**Tusc3 – Dolichyl-diphosphooligosaccharide--protein glycosyltransferase subunit TUSC3 in Mus musculus [Q8BTV1]**

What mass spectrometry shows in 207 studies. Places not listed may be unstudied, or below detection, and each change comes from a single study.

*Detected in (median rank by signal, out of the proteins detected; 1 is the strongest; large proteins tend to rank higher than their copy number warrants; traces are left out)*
- forebrain excitatory neurons | rank 630 of 4700 (1 study)
- late 2-cell embryo | rank 830 of 5200 (2 studies, 820 to 840)
- late 1-cell embryo | rank 840 of 5200 (2 studies, 800 to 870)
- MII oocytes | rank 860 of 5200 (3 studies, 760 to 1000)
- germinal vesicle oocytes | rank 800 of 3800 (2 studies, 710 to 890)
- primary neurons | rank 1300 of 9200 (1 study)
- round spermatids | rank 1300 of 6100 (2 studies, 950 to 1600)
- mini-oocytes | rank 1300 of 6000 (1 study)
- inhibitory forebrain neurons | rank 1100 of 3800 (1 study)
- spinal cord neural stem cells | rank 1300 of 5400 (1 study)
- metaphase II oocytes | rank 740 of 1600 (1 study)
- full-grown oocytes | rank 1100 of 3200 (2 studies, 1000 to 1200)
- 4-cell embryo | rank 890 of 2000 (3 studies, 840 to 1200)
- oocytes | rank 930 of 2000 (7 studies, 350 to 2400)
- 1-cell embryo | rank 950 of 2000 (2 studies, 760 to 1100)
- neural retina | rank 1700 of 6200 (2 studies, 1300 to 2100)
- cortical cultures (Mus musculus with Human alphaherpesvirus 1) | rank 1400 of 4100 (1 study)
- Neuro-2a cells | rank 1900 of 7200 (2 studies, 1600 to 2100)
- 2-cell embryo | rank 990 of 1800 (2 studies, 800 to 1200)
- dorsal root ganglion | rank 2100 of 7900 (3 studies, 2000 to 2900)
- retina | rank 1600 of 4600 (8 studies, middle half 1400 to 1800)
- spermatocytes | rank 2100 of 7000 (1 study)
- hippocampal neurons | rank 2100 of 7300 (2 studies, 2100 to 2200)
- cortical cultures | rank 1600 of 4200 (1 study)
- testis | rank 1800 of 5200 (7 studies, 980 to 2800)
- cortical neurons | rank 1800 of 5200 (8 studies, middle half 1200 to 2900)
- spinal cord stem cell cultures | rank 1800 of 4900 (1 study)
- thoracic aorta | rank 2600 of 7900 (1 study)
- cerebellum | rank 2400 of 6300 (6 studies, 1500 to 3200)
- C2C12 cells | rank 2600 of 7200 (1 study)
- oocytes and preimplantation embryos | rank 1600 of 2600 (1 study)
- spermatogonia | rank 2700 of 7300 (1 study)
- sperm | rank 2200 of 4600 (2 studies, 1500 to 2800)
- hypothalamus | rank 2700 of 6700 (4 studies, 2000 to 3400)
- cortico-hippocampal neurons | rank 2000 of 3800 (1 study)
- dentate gyrus granule cell layer | rank 2000 of 3700 (1 study)
- cultured hippocampal neurons | rank 2200 of 4400 (1 study)
- NSC-34 cells | rank 2700 of 6300 (1 study)
- lung fibroblasts | rank 2900 of 7100 (1 study)
- cortical astrocytes | rank 2800 of 6500 (1 study)
- hippocampal CA pyramidal cell layer | rank 2200 of 3800 (1 study)
- striatum | rank 3100 of 7200 (4 studies, 2300 to 3800)
- hippocampal graft (Homo sapiens with Mus musculus) | rank 3300 of 7600 (1 study)
- brainstem | rank 2700 of 5000 (2 studies, 1900 to 3400)
- Hepa 1-6 cells | rank 3000 of 6100 (2 studies, 830 to 5200)
- hippocampus | rank 3000 of 6000 (17 studies, middle half 2400 to 3400)
- kidney glomerulus | rank 3700 of 8800 (1 study)
- cortex | rank 3300 of 6700 (1 study)
- fibroblasts | rank 3700 of 7900 (1 study)
- midbrain | rank 2900 of 5100 (1 study)
- astrocytes | rank 3400 of 6800 (2 studies, 3300 to 3500)
- spinal cord | rank 3000 of 5300 (2 studies, 1900 to 4100)
- cerebral cortex | rank 3400 of 6700 (8 studies, middle half 2300 to 3900)
- embryonic stem cells | rank 3300 of 6000 (6 studies, 860 to 4900)
- brain | rank 3300 of 6000 (24 studies, middle half 2800 to 3500)
- gastric epithelial cells | rank 2800 of 4400 (1 study)
- corpus callosum | rank 3100 of 5100 (2 studies, 2800 to 3500)
- pancreatic cancer cells | rank 3700 of 7100 (1 study)
- gonadal white adipocytes | rank 3800 of 7600 (1 study)
- embryo head | rank 3800 of 7400 (1 study)
- prefrontal cortex | rank 3500 of 6200 (3 studies, 2700 to 4200)
- cortical neurons (Mus musculus with West Nile virus) | rank 3100 of 4800 (1 study)
- thalamus | rank 4200 of 8800 (1 study)
- CD8 T cells | rank 3800 of 7100 (3 studies, 3800 to 4300)
- MH22a cells | rank 3600 of 6300 (1 study)
- paw skin | rank 3800 of 6900 (2 studies, 3500 to 4100)
- hepatoma cells | rank 4300 of 8600 (1 study)
- glomeruli | rank 4600 of 9700 (1 study)
- ovary | rank 4100 of 7900 (1 study)
- embryonic fibroblasts | rank 4100 of 7700 (7 studies, 3400 to 5100)
- lung | rank 4100 of 7400 (8 studies, middle half 3700 to 4300)
- subcutaneous adipose tissue | rank 4400 of 8700 (1 study)
- MIN6 cells | rank 4500 of 8300 (1 study)
- jejunum | rank 4400 of 7600 (2 studies, 3500 to 5300)
- brain endothelial cells | rank 3700 of 5500 (3 studies, 2100 to 5000)
- cultured microglia | rank 4200 of 7000 (1 study)
- pancreatic epithelial cells | rank 3700 of 5400 (1 study)
- visceral adipose tissue | rank 4700 of 8700 (1 study)
- IMG microglial cells | rank 4700 of 8300 (1 study)
- ileum | rank 4100 of 6100 (1 study)
- kidney | rank 4800 of 8200 (3 studies, 3300 to 6100)
- sciatic nerve | rank 4400 of 7100 (2 studies, 4300 to 4600)
- colon | rank 5000 of 8800 (3 studies, 4400 to 5900)
- intestinal epithelial cells | rank 4600 of 7300 (1 study)
- distal colon | rank 4100 of 6000 (1 study)
- gonadal adipose tissue | rank 4300 of 6400 (1 study)
- thymus | rank 4800 of 8000 (1 study)
- spleen | rank 4700 of 7500 (3 studies, 4500 to 5600)
- adipose tissue | rank 4400 of 6500 (1 study)
- cardiac outflow tract | rank 4400 of 6200 (1 study)
- colon epithelial cells | rank 4600 of 6800 (1 study)
- lymph node T cells | rank 4700 of 7000 (1 study)
- stomach | rank 5000 of 7700 (3 studies, 3300 to 5000)
- somites | rank 5000 of 7800 (1 study)
- CD4+ T cells | rank 4800 of 7200 (4 studies, 4200 to 5100)
- anterior presomitic mesoderm | rank 5000 of 7800 (1 study)
- pluripotent stem cells | rank 4800 of 7000 (1 study)
- posterior presomitic mesoderm | rank 5100 of 7800 (1 study)

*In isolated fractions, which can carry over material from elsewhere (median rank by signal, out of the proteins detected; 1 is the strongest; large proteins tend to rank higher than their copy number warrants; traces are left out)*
- testis, extracellular vesicles | rank 67 of 500 (1 study)
- lung, extracellular vesicles | rank 250 of 2600 (1 study)
- brain, extracellular vesicles | rank 850 of 3700 (1 study)
- cortical neuron soma, soma | rank 1300 of 5800 (1 study)
- retina, membranes | rank 1100 of 4200 (1 study)
- C2C12 cells, nucleus | rank 1600 of 5800 (1 study)
- hippocampus, synaptosomes | rank 2400 of 8100 (1 study)
- cerebral cortex, synaptosomes | rank 2400 of 8100 (1 study)

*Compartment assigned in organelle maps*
- endoplasmic reticulum | cortical neurons, primary neurons
- endoplasmic reticulum and golgi apparatus | E14TG2a cells

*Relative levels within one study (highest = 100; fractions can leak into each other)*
- MII oocytes 100, late 2-cell embryo 89, 4-cell embryo 86, late 1-cell embryo 81, down to blastocyst 21
- brain 100, kidney 49, liver 34
- dorsal root ganglion 100, dorsal spinal cord 54, paw skin 30, sciatic nerve 11
- fractions of neural stem cells: nucleus 100, whole 42, cytosol 20
- fractions of 4T1 cells: blebbisomes 100, motile vesicles 77, 2800 g pellet 46, large extracellular vesicles 14, down to small extracellular vesicles 5

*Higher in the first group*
- CD3/CD28 stimulation for 48 h vs not stimulated, Foxk1 knockout [CD8+ T cells from wild-type mice]: 1.6× (n=4)
- 72 h of epiblast-like cell induction vs untreated [mouse embryonic stem cells (E14TG2a) differentiated towards epiblast-like cells]: 2.8× (n=4)
- epiblast-like cells (48 h differentiation) vs naive embryonic stem cells, both wild type [epiblast-like cells differentiated for 48 h from mouse J1 embryonic stem cells vs naive mouse J1 embryonic stem cells cultured in 2i/LIF]: 3.3× (n=3)
- 72 h vs 0 h [mouse embryonic stem cell-derived gastruloids]: 1.8× (n=3)
- hepatocyte-specific Atg7 knockout vs control [cytoplasmic fraction of livers from 3-month-old C57BL/6 mice]: 6×
- IgE and IL-33 vs untreated [cultured primary mouse mast cells]: 1.5× (n=4)
- osmotic stress (sucrose 450 mosm/L, 24 h) vs control medium, both mock transfected [mouse embryonic fibroblast (MEF) cells]: 2.3× (n=5)
- Ndufs4 knockout vs non-targeting control [allograft tumors of mouse melanoma cells grown in C57BL/6 mice]: 3.6× (n=4)
- postnatal day 5 vs day 2 [oocytes isolated from mouse ovaries]: 3.3× (n=6)
- zygotene vs leptotene spermatocytes [sorted male germ cells from mouse testis]: 2.6× (n=3)

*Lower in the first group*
- 8-cell embryo vs 4-cell embryo [mouse oocytes and preimplantation embryos]: 1.6× (n=3)
- anti-IgM + IL-4 (40 h) vs naive [B cells purified from lymph nodes of adult C57BL/6 mice]: 3.2× (n=3)
- blastocyst vs full-grown oocyte [blastocysts from C57BL/6J female x PWK/PhJ male mice, cultured in vitro from 8-cell embryos vs full-grown oocytes of C57BL/6J female mice]: quantified only in Full-grown oocyte (n=2)
- type 2 diabetes (DMSO vehicle) vs healthy control [hippocampus of adult mice]: 1.6× (n=4)
- old (24 months) vs young (3 months) [whole lung of C57BL/6 mice]: quantified only in young (n=4)
- tirapazamine-resistant subline (kept in 5 µM tirapazamine) vs parental line [mouse MH22a hepatoma cells]: 1.4× (n=3)
- 8F mini-oocytes (day 21) vs in vivo fully grown oocytes [oocyte-like cells (mini-oocytes) induced in culture from mouse embryonic stem cells vs fully grown oocytes collected from ovaries of mice]: 1.8× (n=3)
- 14-week-old vs 4-week-old females [sciatic nerve of C57BL/6J mice]: 1.8× (n=3)
- cold (5 °C) vs thermoneutral (30 °C), 3 weeks [subcutaneous white adipose tissue of male C57BL/6J mice]: 1.7× (n=5)
- human aromatase overexpression (AROM+) vs wild type [testis of 11-month-old male mice]: 1.7× (n=3)
- pathogenic Th2 (TSLP + anti-GITR) vs classical Th2 polarisation, in HDAC1 knockout cells [in vitro polarised CD4+ T cells from spleen and lymph nodes of mice]: 1.5× (n=4)

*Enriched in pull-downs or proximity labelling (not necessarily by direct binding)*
- UV cross-linked vs non-cross-linked, R6/2 model [RNA-bound peptides from brain cells of 12-week-old wild-type and R6/2 Huntington's disease model mice]: quantified only in HD UV (n=5)

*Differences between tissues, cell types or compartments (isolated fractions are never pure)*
- MoVes vs small EVs [extracellular vesicles from mouse 4T1 breast cancer cells]: 16× higher (n=3)
- MoVes vs large EVs [extracellular vesicles from mouse 4T1 breast cancer cells]: 4.4× higher (n=3)
- dorsal spinal cord vs dorsal root ganglia [Mus musculus]: 1.8× lower (n=6)
- kidney vs brain [Mus musculus]: 2.1× lower (n=2)
- liver vs brain [Mus musculus]: 3× lower (n=2)
- nucleus vs whole cell input [mouse neural stem cells]: 2.4× higher (n=4)
- nucleus vs cytosol [mouse neural stem cells]: 4.8× higher (n=4)